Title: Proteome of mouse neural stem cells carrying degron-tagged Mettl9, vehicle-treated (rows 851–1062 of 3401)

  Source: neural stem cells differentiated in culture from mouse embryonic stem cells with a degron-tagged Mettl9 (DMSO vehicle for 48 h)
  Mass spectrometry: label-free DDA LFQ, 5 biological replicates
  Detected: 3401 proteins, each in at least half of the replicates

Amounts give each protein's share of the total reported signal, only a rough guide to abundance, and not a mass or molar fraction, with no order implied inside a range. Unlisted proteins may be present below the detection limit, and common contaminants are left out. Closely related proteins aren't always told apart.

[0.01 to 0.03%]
  Abcf2
  Acin1
  Actr1b
  Actr2
  Aifm1
  Aldh2
  Ap2a2
  Ap2b1
  Ap2m1
  Arid1a
  Arl3
  Arpc2
  Arpp19
  Atp2a2
  Atp5f1c
  Atp6v1b2
  Bax
  Bola1
  Brix1
  Bzw2
  Cat
  Cdk5rap3
  Celf1
  Chmp4b
  Clic1
  Clns1a
  Cnn2
  Col18a1
  Copa
  Cops2
  Cops4
  Cops5
  Cotl1
  Cox6c
  Cpsf2
  Ctnnb1
  Cul4b
  Cwc15
  Dbnl
  Dctpp1
  Ddi2
  Ddt
  Ddx18
  Ddx19a
  Ddx39a
  Dkc1
  Dync1i2
  Eef1e1
  Eif3k
  Eif5b
  Elavl2/Elavl4
  Eny2
  Epb41l3
  Eps15l1
  Etfa
  Exoc5
  Exosc2
  Fabp7
  Fam98b
  Fen1
  Fhl1
  Fubp3
  G6pdx
  Gdi1
  Get3
  Glud1
  Gng5
  Gorasp2
  Gps1
  Gsr
  H1f10
  Hadh
  Hars1
  Hdac6
  Hdgfl2
  Hk2
  Hmgn5
  Hnrnph3
  Ik
  Incenp
  Ints10
  Ipo11
  Iqgap1
  Isyna1
  Kif21a
  Kpna1
  Kpna3
  Lamp1
  Las1l
  Lbr
  Ldlr
  Lonp1
  Lrpap1
  Lsm14b
  Lss
  Lypla1
  Macf1
  Mad2l1
  Map2
  Map4
  Mapre2
  Mars1
  Mat2b
  Mki67
  Mnat1
  Morf4l1
  Mpst
  Mrfap1
  Msh6
  Msi1
  Msi2
  Mtch2
  Naa10
  Naa50
  Nes
  Nop2
  Nt5c
  Nudt21
  Numa1
  Nup133
  Pdha1
  Pes1
  Pfkl
  Pgm3
  Pgrmc1
  Phf5a
  Phpt1
  Pin1
  Poldip2
  Ppm1g
  Ppp1ca
  Ppp1r8
  Ppp4r3b
  Ppp5c
  Prkra
  Prpf31
  Prps2
  Prpsap2
  Prrc2c
  Psmd14
  Psmd4
  Psmd9
  Psme1
  Pspc1
  Pwp1
  Pym1
  Rab11fip1
  Rab5c
  Rab7a
  Rbm14
  Rbm39
  Rbmx
  Rcn1
  Rfc2
  Rfc4
  Rilp
  Rnf2
  Rpa1
  Rpf2
  Rrm2
  Rrs1
  Ryr3
  Safb
  Sall2
  Samhd1
  Sar1a
  Sf3a2
  Sf3b4
  Shmt1
  Slirp
  Smc1a
  Smc4
  Smu1
  Snrnp40
  Snrpb2
  Snw1
  Son
  Sox2
  Spcs2
  Srrm1
  Stub1
  Sucla2
  Supt5h
  Taf15
  Tbcb
  Tcea1
  Tcerg1
  Thop1
  Timm50
  Tomm70
  Tpr
  Trim24
  Trp53i11
  Ttll12
  Txnl1
  Tyms
  Uhrf1
  Upf1
  Uqcr10
  Uqcrq
  Usp14
  Usp9x
  Vps35
  Wbp11
  Wdr1
  Wdr18
  Wrnip1
  Ythdf2
  Zc3h7b
  Zfp334
  Zfr
  Znf521